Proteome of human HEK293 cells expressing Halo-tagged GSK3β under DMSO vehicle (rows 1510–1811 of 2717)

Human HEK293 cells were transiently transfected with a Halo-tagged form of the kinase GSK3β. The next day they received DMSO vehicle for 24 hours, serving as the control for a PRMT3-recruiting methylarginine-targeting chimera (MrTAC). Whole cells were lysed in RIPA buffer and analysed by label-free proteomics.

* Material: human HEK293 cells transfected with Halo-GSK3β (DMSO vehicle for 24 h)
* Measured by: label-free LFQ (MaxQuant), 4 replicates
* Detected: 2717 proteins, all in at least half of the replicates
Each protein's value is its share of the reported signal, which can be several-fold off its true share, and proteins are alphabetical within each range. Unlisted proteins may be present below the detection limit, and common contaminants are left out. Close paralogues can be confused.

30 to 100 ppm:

| gene | description |
| --- | --- |
| AARS2 | Alanine--tRNA ligase, mitochondrial |
| ABCD3 | ATP-binding cassette sub-family D member 3 |
| ABHD10 | Palmitoyl-protein thioesterase ABHD10, mitochondrial |
| ACBD3 | Golgi resident protein GCP60 |
| ACOX1 | Peroxisomal acyl-coenzyme A oxidase 1 |
| ACYP1 | Acylphosphatase-1 |
| AFDN | Afadin |
| AGL | Glycogen debranching enzyme |
| AHNAK | Neuroblast differentiation-associated protein AHNAK |
| AK6 | Adenylate kinase isoenzyme 6 |
| ALDH16A1 | Aldehyde dehydrogenase family 16 member A1 |
| ANAPC7 | Anaphase-promoting complex subunit 7 |
| ANKRD17 | Ankyrin repeat domain-containing protein 17 |
| APEH | Acylamino-acid-releasing enzyme |
| ARHGAP1 | Rho GTPase-activating protein 1 |
| ARHGAP17 | Rho GTPase-activating protein 17 |
| ARMC6 | Armadillo repeat-containing protein 6 |
| ARMT1 | Damage-control phosphatase ARMT1 |
| ATP13A1 | Endoplasmic reticulum transmembrane helix translocase |
| ATP2B1/ATP2B4 | Plasma membrane calcium-transporting ATPase 1 |
| ATP6V1C1 | V-type proton ATPase subunit C 1 |
| ATPAF1 | ATP synthase mitochondrial F1 complex assembly factor 1 |
| BRD2 | Bromodomain-containing protein 2 |
| BRD3 | Bromodomain-containing protein 3 |
| BRK1 | Protein BRICK1 |
| CA8 | Carbonic anhydrase-related protein |
| CAB39 | Calcium-binding protein 39 |
| CARS1 | Cysteine--tRNA ligase, cytoplasmic |
| CAT | Catalase |
| CBFB | Core-binding factor subunit beta |
| CCAR1 | Cell division cycle and apoptosis regulator protein 1 |
| CD81 | CD81 antigen |
| CDC123 | Translation initiation factor eIF2 assembly protein |
| CDIPT | CDP-diacylglycerol--inositol 3-phosphatidyltransferase |
| CDK2 | Cyclin-dependent kinase 2 |
| CHCHD3 | MICOS complex subunit MIC19 |
| CHMP1A | Charged multivesicular body protein 1a |
| CHTOP | Chromatin target of PRMT1 protein |
| CLPP | ATP-dependent Clp protease proteolytic subunit, mitochondrial |
| CLPTM1 | Putative lipid scramblase CLPTM1 |
| CLPX | ATP-dependent clpX-like chaperone, mitochondrial |
| CNOT9 | CCR4-NOT transcription complex subunit 9 |
| COA3 | Cytochrome c oxidase assembly factor 3 homolog, mitochondrial |
| COLGALT1 | Procollagen galactosyltransferase 1 |
| CORO7 | Coronin-7 |
| COX15 | Heme A synthase COX15 |
| CPOX | Oxygen-dependent coproporphyrinogen-III oxidase, mitochondrial |
| CPPED1 | Serine/threonine-protein phosphatase CPPED1 |
| CSTF2/CSTF2T | Cleavage stimulation factor subunit 2 |
| CTBP1 | C-terminal-binding protein 1 |
| CTNND1 | Catenin delta-1 |
| CTSC | Dipeptidyl peptidase 1 |
| CTSZ | Cathepsin Z |
| DAP3 | Small ribosomal subunit protein mS29 |
| DBNL | Drebrin-like protein |
| DBR1 | Lariat debranching enzyme |
| DCTN1 | Dynactin subunit 1 |
| DDX20 | Probable ATP-dependent RNA helicase DDX20 |
| DDX54 | ATP-dependent RNA helicase DDX54 |
| DERA | Deoxyribose-phosphate aldolase |
| DHX16 | Pre-mRNA-splicing factor ATP-dependent RNA helicase DHX16 |
| DIAPH1 | Protein diaphanous homolog 1 |
| DNASE2 | Deoxyribonuclease-2-alpha |
| DPYSL5 | Dihydropyrimidinase-related protein 5 |
| DRG2 | Developmentally-regulated GTP-binding protein 2 |
| DSG2 | Desmoglein-2 |
| DUSP3 | Dual specificity protein phosphatase 3 |
| DYNC1I2 | Cytoplasmic dynein 1 intermediate chain 2 |
| ECD | Protein ecdysoneless homolog |
| ECHDC1 | Ethylmalonyl-CoA decarboxylase |
| ECI2 | Enoyl-CoA delta isomerase 2 |
| EEA1 | Early endosome antigen 1 |
| EIF1/EIF1B | Eukaryotic translation initiation factor 1 |
| EIF2B4 | Translation initiation factor eIF2B subunit delta |
| EIF2B5 | Translation initiation factor eIF2B subunit epsilon |
| EIF4E2 | Eukaryotic translation initiation factor 4E type 2 |
| EIF4G3 | Eukaryotic translation initiation factor 4 gamma 3 |
| EIF4H | Eukaryotic translation initiation factor 4H |
| EIF5 | Eukaryotic translation initiation factor 5 |
| EMC1 | ER membrane protein complex subunit 1 |
| EML4 | Echinoderm microtubule-associated protein-like 4 |
| EPHA2 | Ephrin type-A receptor 2 |
| ERI3 | ERI1 exoribonuclease 3 |
| EXOSC10 | Exosome complex component 10 |
| EXOSC2 | Exosome complex component RRP4 |
| EXOSC7 | Exosome complex component RRP42 |
| EXOSC8 | Exosome complex component RRP43 |
| FAF1 | FAS-associated factor 1 |
| FAF2 | FAS-associated factor 2 |
| FAM50A | Protein FAM50A |
| FERMT2 | Fermitin family homolog 2 |
| FIS1 | Mitochondrial fission 1 protein |
| FKBP5 | Peptidyl-prolyl cis-trans isomerase FKBP5 |
| FLII | Protein flightless-1 homolog |
| FMR1 | Fragile X messenger ribonucleoprotein 1 |
| FRG1 | Protein FRG1 |
| GAA | Lysosomal alpha-glucosidase |
| GABARAPL2 | Gamma-aminobutyric acid receptor-associated protein-like 2 |
| GALM | Galactose mutarotase |
| GALNT2 | Polypeptide N-acetylgalactosaminyltransferase 2 |
| GAR1 | H/ACA ribonucleoprotein complex subunit 1 |
| GATAD2B | Transcriptional repressor p66-beta |
| GEMIN4 | Gem-associated protein 4 |
| GEMIN5 | Gem-associated protein 5 |
| GFM1 | Elongation factor G, mitochondrial |
| GHITM | Growth hormone-inducible transmembrane protein |
| GID8 | Glucose-induced degradation protein 8 homolog |
| GIPC1 | PDZ domain-containing protein GIPC1 |
| GMPPA | Mannose-1-phosphate guanylyltransferase regulatory subunit alpha |
| GMPPB | Mannose-1-phosphate guanylyltransferase catalytic subunit beta |
| GNG12 | Guanine nucleotide-binding protein G(I)/G(S)/G(O) subunit gamma-12 |
| GNPNAT1 | Glucosamine 6-phosphate N-acetyltransferase |
| GPD2 | Glycerol-3-phosphate dehydrogenase, mitochondrial |
| GSN | Gelsolin |
| GUK1 | Guanylate kinase |
| HADH | Hydroxyacyl-coenzyme A dehydrogenase, mitochondrial |
| HDAC1 | Histone deacetylase 1 |
| HDDC2 | 5'-deoxynucleotidase HDDC2 |
| HDGFL2 | Hepatoma-derived growth factor-related protein 2 |
| HDHD2 | Haloacid dehalogenase-like hydrolase domain-containing protein 2 |
| HIBCH | 3-hydroxyisobutyryl-CoA hydrolase, mitochondrial |
| HSDL1 | Inactive hydroxysteroid dehydrogenase-like protein 1 |
| HSDL2 | Hydroxysteroid dehydrogenase-like protein 2 |
| HSPA14 | Heat shock 70 kDa protein 14 |
| IMPDH1 | Inosine-5'-monophosphate dehydrogenase 1 |
| IQGAP2 | Ras GTPase-activating-like protein IQGAP2 |
| ITPA | Inosine triphosphate pyrophosphatase |
| JUP | Junction plakoglobin |
| KCTD12 | BTB/POZ domain-containing protein KCTD12 |
| KIF2A | Kinesin-like protein KIF2A |
| KYAT3 | Kynurenine--oxoglutarate transaminase 3 |
| LAS1L | Ribosomal biogenesis protein LAS1L |
| LGALS3BP | Galectin-3-binding protein |
| LIG3 | DNA ligase 3 |
| LIMA1 | LIM domain and actin-binding protein 1 |
| LIN7C/LIN7A | Protein lin-7 homolog C |
| LMF2 | Lipase maturation factor 2 |
| LYPLA2 | Acyl-protein thioesterase 2 |
| LYRM7 | Complex III assembly factor LYRM7 |
| MACF1 | Microtubule-actin cross-linking factor 1, isoforms 1/2/3/4/5 |
| MAP2K4 | Dual specificity mitogen-activated protein kinase kinase 4 |
| MARCHF5 | E3 ubiquitin-protein ligase MARCHF5 |
| MDN1 | Midasin |
| METAP1 | Methionine aminopeptidase 1 |
| MGST3 | Glutathione S-transferase 3, mitochondrial |
| MMS19 | MMS19 nucleotide excision repair protein homolog |
| MPC2 | Mitochondrial pyruvate carrier 2 |
| MRPL19 | Large ribosomal subunit protein bL19m |
| MRPL23 | Large ribosomal subunit protein uL23m |
| MRPL3 | Large ribosomal subunit protein uL3m |
| MRPL38 | Large ribosomal subunit protein mL38 |
| MRPL4 | Large ribosomal subunit protein uL4m |
| MRPL44 | Large ribosomal subunit protein mL44 |
| MRPL49 | Large ribosomal subunit protein mL49 |
| MRPL9 | Large ribosomal subunit protein bL9m |
| MRPS17 | Small ribosomal subunit protein uS17m |
| MRPS22 | Small ribosomal subunit protein mS22 |
| MRPS30 | Large ribosomal subunit protein mL65 |
| MTOR | Serine/threonine-protein kinase mTOR |
| MYO1C | Unconventional myosin-Ic |
| NAA25 | N-alpha-acetyltransferase 25, NatB auxiliary subunit |
| NAT10 | RNA cytidine acetyltransferase |
| NCAPG | Condensin complex subunit 3 |
| NCDN | Neurochondrin |
| NCLN | BOS complex subunit NCLN |
| NCSTN | Nicastrin |
| NDUFA9 | NADH dehydrogenase [ubiquinone] 1 alpha subcomplex subunit 9, mitochondrial |
| NDUFB10 | NADH dehydrogenase [ubiquinone] 1 beta subcomplex subunit 10 |
| NDUFV1 | NADH dehydrogenase [ubiquinone] flavoprotein 1, mitochondrial |
| NDUFV2 | NADH dehydrogenase [ubiquinone] flavoprotein 2, mitochondrial |
| NENF | Neudesin |
| NFU1 | NFU1 iron-sulfur cluster scaffold homolog, mitochondrial |
| NIFK | MKI67 FHA domain-interacting nucleolar phosphoprotein |
| NLE1 | Notchless protein homolog 1 |
| NLN | Neurolysin, mitochondrial |
| NOB1 | RNA-binding protein NOB1 |
| NOC3L | Nucleolar complex protein 3 homolog |
| NOL6 | Nucleolar protein 6 |
| NOLC1 | Nucleolar and coiled-body phosphoprotein 1 |
| NPC1 | NPC intracellular cholesterol transporter 1 |
| NTMT1 | N-terminal Xaa-Pro-Lys N-methyltransferase 1 |
| NTPCR | Cancer-related nucleoside-triphosphatase |
| NUCB2 | Nucleobindin-2 |
| NUMA1 | Nuclear mitotic apparatus protein 1 |
| NUP107 | Nuclear pore complex protein Nup107 |
| NUP85 | Nuclear pore complex protein Nup85 |
| NUP88 | Nuclear pore complex protein Nup88 |
| NXN | Nucleoredoxin |
| OCIAD1 | OCIA domain-containing protein 1 |
| OCIAD2 | OCIA domain-containing protein 2 |
| OXCT1 | Succinyl-CoA:3-ketoacid coenzyme A transferase 1, mitochondrial |
| P3H1 | Prolyl 3-hydroxylase 1 |
| P4HA1 | Prolyl 4-hydroxylase subunit alpha-1 |
| PAFAH1B2 | Platelet-activating factor acetylhydrolase IB subunit alpha2 |
| PAK4 | Serine/threonine-protein kinase PAK 4 |
| PAPSS2 | Bifunctional 3'-phosphoadenosine 5'-phosphosulfate synthase 2 |
| PDCD4 | Programmed cell death protein 4 |
| PDS5A | Sister chromatid cohesion protein PDS5 homolog A |
| PDXK | Pyridoxal kinase |
| PDXP | Chronophin |
| PELO | Protein pelota homolog |
| PFKM | ATP-dependent 6-phosphofructokinase, muscle type |
| PFN2 | Profilin-2 |
| PHF5A | PHD finger-like domain-containing protein 5A |
| POFUT1 | GDP-fucose protein O-fucosyltransferase 1 |
| POLD1 | DNA polymerase delta catalytic subunit |
| POLR2C | DNA-directed RNA polymerase II subunit RPB3 |
| POLR2E | DNA-directed RNA polymerases I, II, and III subunit RPABC1 |
| PPID | Peptidyl-prolyl cis-trans isomerase D |
| PPIG | Peptidyl-prolyl cis-trans isomerase G |
| PRIM2 | DNA primase large subunit |
| PRKRA | Interferon-inducible double-stranded RNA-dependent protein kinase activator A |
| PRPF38A | Pre-mRNA-splicing factor 38A |
| PRPF4 | U4/U6 small nuclear ribonucleoprotein Prp4 |
| PTCD3 | Small ribosomal subunit protein mS39 |
| PTPN1 | Tyrosine-protein phosphatase non-receptor type 1 |
| PWP1 | Periodic tryptophan protein 1 homolog |
| PWP2 | Periodic tryptophan protein 2 homolog |
| RAB10 | Ras-related protein Rab-10 |
| RAB35 | Ras-related protein Rab-35 |
| RAB5A | Ras-related protein Rab-5A |
| RAB5B | Ras-related protein Rab-5B |
| RAB8A | Ras-related protein Rab-8A |
| RAB9A | Ras-related protein Rab-9A |
| RAP2C/RAP2A | Ras-related protein Rap-2c |
| RCL1 | RNA 3'-terminal phosphate cyclase-like protein |
| RELA | Transcription factor p65 |
| RFC3 | Replication factor C subunit 3 |
| RFC4 | Replication factor C subunit 4 |
| RHOT2 | Mitochondrial Rho GTPase 2 |
| RNF2 | E3 ubiquitin-protein ligase RING2 |
| ROCK2 | Rho-associated protein kinase 2 |
| RP2 | Protein XRP2 |
| RPAP3 | RNA polymerase II-associated protein 3 |
| RPIA | Ribose-5-phosphate isomerase |
| RPRD1B | Regulation of nuclear pre-mRNA domain-containing protein 1B |
| RRAGA/RRAGB | Ras-related GTP-binding protein A |
| SACM1L | Phosphatidylinositol-3-phosphatase SAC1 |
| SART3 | Spliceosome associated factor 3, U4/U6 recycling protein |
| SCAF4 | SR-related and CTD-associated factor 4 |
| SCAMP1 | Secretory carrier-associated membrane protein 1 |
| SEPTIN8 | Septin-8 |
| SF3B5 | Splicing factor 3B subunit 5 |
| SKIC2 | Superkiller complex protein 2 |
| SKIC3 | Superkiller complex protein 3 |
| SLC25A10 | Mitochondrial dicarboxylate carrier |
| SLK | STE20-like serine/threonine-protein kinase |
| SMAD2 | Mothers against decapentaplegic homolog 2 |
| SMARCA4 | SWI/SNF-related matrix-associated actin-dependent regulator of chromatin subfamily A member 4 |
| SNRPC | U1 small nuclear ribonucleoprotein C |
| SNX27 | Sorting nexin-27 |
| SNX9 | Sorting nexin-9 |
| SORT1 | Sortilin |
| SPRYD4 | SPRY domain-containing protein 4 |
| STAG2 | Cohesin subunit SA-2 |
| STT3B | Dolichyl-diphosphooligosaccharide--protein glycosyltransferase subunit STT3B |
| SUGT1 | Protein SGT1 homolog |
| SUPT6H | Transcription elongation factor SPT6 |
| TBCC | Tubulin-specific chaperone C |
| TBCD | Tubulin-specific chaperone D |
| TBCE | Tubulin-specific chaperone E |
| TBRG4 | FAST kinase domain-containing protein 4 |
| TEX10 | Testis-expressed protein 10 |
| THOC5 | THO complex subunit 5 |
| THOC6 | THO complex subunit 6 |
| TIGAR | Fructose-2,6-bisphosphatase TIGAR |
| TIMM23 | Mitochondrial import inner membrane translocase subunit Tim23 |
| TIMM44 | Mitochondrial import inner membrane translocase subunit TIM44 |
| TK1 | Thymidine kinase, cytosolic |
| TMEM11 | Transmembrane protein 11, mitochondrial |
| TOMM34 | Mitochondrial import receptor subunit TOM34 |
| TOP2B | DNA topoisomerase 2-beta |
| TOR1A | Torsin-1A |
| TRIP12 | E3 ubiquitin-protein ligase TRIP12 |
| TST | Thiosulfate sulfurtransferase |
| UAP1 | UDP-N-acetylhexosamine pyrophosphorylase |
| UBA6 | Ubiquitin-like modifier-activating enzyme 6 |
| UBQLN1 | Ubiquilin-1 |
| UBR4 | E3 ubiquitin-protein ligase UBR4 |
| UBTF | Nucleolar transcription factor 1 |
| UGDH | UDP-glucose 6-dehydrogenase |
| UQCRQ | Cytochrome b-c1 complex subunit 8 |
| USO1 | General vesicular transport factor p115 |
| USP10 | Ubiquitin carboxyl-terminal hydrolase 10 |
| USP11 | Ubiquitin carboxyl-terminal hydrolase 11 |
| UTP15 | U3 small nucleolar RNA-associated protein 15 homolog |
| UTP20 | Small subunit processome component 20 homolog |
| UTP4 | U3 small nucleolar RNA-associated protein 4 homolog |
| VAPB | Vesicle-associated membrane protein-associated protein B/C |
| WBP2 | WW domain-binding protein 2 |
| WDR26 | WD repeat-containing protein 26 |
| WDR3 | WD repeat-containing protein 3 |
| WDR36 | WD repeat-containing protein 36 |
| WDR46 | WD repeat-containing protein 46 |
| WDR5 | WD repeat-containing protein 5 |
| WDR82 | WD repeat-containing protein 82 |
| XPO7 | Exportin-7 |
| YARS2 | Tyrosine--tRNA ligase, mitochondrial |
| YKT6 | Synaptobrevin homolog YKT6 |
| ZC3HAV1 | Zinc finger CCCH-type antiviral protein 1 |
| ZPR1 | Zinc finger protein ZPR1 |
| ZYX | Zyxin |